# PHD finger protein 12 (Phf12), Mus musculus

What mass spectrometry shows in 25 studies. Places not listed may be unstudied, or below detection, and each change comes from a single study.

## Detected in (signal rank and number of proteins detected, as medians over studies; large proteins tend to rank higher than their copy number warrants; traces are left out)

- E0771 cells  #3300 of 6000 (1 study)
- hepatoma cells  #4000 of 8600 (1 study)
- CD4+ T cells  #3900 of 7200 (2 studies, 3900 to 4000)
- bone marrow inflammatory monocytes  #3800 of 6700 (1 study)
- primary neurons  #4400 of 9200 (1 study)
- kidney  #4000 of 6800 (3 studies, 1500 to 4600)
- lung  #4500 of 8400 (3 studies, 2400 to 5200)
- embryonic stem cells  #4400 of 6700 (2 studies, 4200 to 4600)
- Th17 cells  #4200 of 6000 (1 study)
- Th2 cells  #4500 of 7100 (1 study)
- B cells  #4900 of 7500 (1 study)
- microglia  #4800 of 7000 (1 study)
- blood progenitor cells  #5400 of 8300 (1 study)
- MIN6 cells  #5500 of 8300 (1 study)

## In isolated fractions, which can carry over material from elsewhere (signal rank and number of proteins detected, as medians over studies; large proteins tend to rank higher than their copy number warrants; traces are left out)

- bone marrow, cytoplasm  #1400 of 7300 (1 study)

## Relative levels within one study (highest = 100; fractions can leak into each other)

- kidney 100, lung 50, large intestine 12, spleen 9, down to small intestine 8
- fractions of neural stem cells: nucleus 100, whole 29, cytosol 24

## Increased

- sorted male germ cells from mouse testis; zygotene vs leptotene spermatocytes: 1.9-fold (n=3)

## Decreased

- primary B cells from mouse lymph nodes; activated vs naive: 1.9-fold (n=3)
- B cells purified from lymph nodes of adult C57BL/6 mice; anti-CD40 (40 h) vs naive: 1.6-fold (n=3)
- B cells purified from lymph nodes of adult C57BL/6 mice; anti-IgM (40 h) vs naive: 3.1-fold (n=3)
- B cells purified from lymph nodes of adult C57BL/6 mice; anti-IgM + anti-CD40 (40 h) vs naive: 2.8-fold (n=3)
- B cells purified from lymph nodes of adult C57BL/6 mice; anti-IgM + anti-CD40 + IL-4 (40 h) vs naive: 1.8-fold (n=3)
- cytoplasmic fraction of bone marrow cells from INR leukemic mice co-cultured with bone marrow endothelial cells; Compound 27 Elovl1 inhibitor (5 days) vs vehicle: 1.6-fold (n=3)
- mouse Hepa1-6 hepatoma cells; 6-AN/Cys@ZIF-8 (24 h) vs untreated: 1.8-fold (n=4)
- cultured primary mouse mast cells; IL-4 vs untreated: 3.1-fold (n=4)
- cultured primary mouse mast cells; IgE and IL-4 vs untreated: 4.4-fold (n=4)
- cultured primary mouse mast cells; IgE and IL-33 vs untreated: 1.8-fold (n=4)
- cultured primary mouse mast cells; IL-4 and IL-33 vs untreated: 2.9-fold (n=4)
- cultured primary mouse mast cells; IgE, IL-4 and IL-33 vs untreated: 2.6-fold (n=4)

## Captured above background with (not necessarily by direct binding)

- anti-FLAG pull-downs from Hdac1/2 double-knockout mouse embryonic stem cells; wild-type HDAC1-Flag pull-down vs no-rescue control pull-down: quantified only in HDAC1 WT (n=4)

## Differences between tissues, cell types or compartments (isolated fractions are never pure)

- mouse neural stem cells; nucleus vs whole cell input: 3.2-fold higher (n=4)
- mouse neural stem cells; nucleus vs cytosol: 3.6-fold higher (n=4)